Canis lupus Metastasin (S100A5)

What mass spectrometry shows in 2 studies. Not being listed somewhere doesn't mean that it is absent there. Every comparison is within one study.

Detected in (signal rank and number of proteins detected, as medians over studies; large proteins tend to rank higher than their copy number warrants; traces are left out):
endothelial colony-forming cells	rank 540 of 7200 (1 study)
SI-6 cells (Canis lupus familiaris with Influenza A virus)	rank 680 of 1300 (1 study)
MDCK cells (Canis lupus familiaris with Influenza A virus)	rank 900 of 1300 (1 study)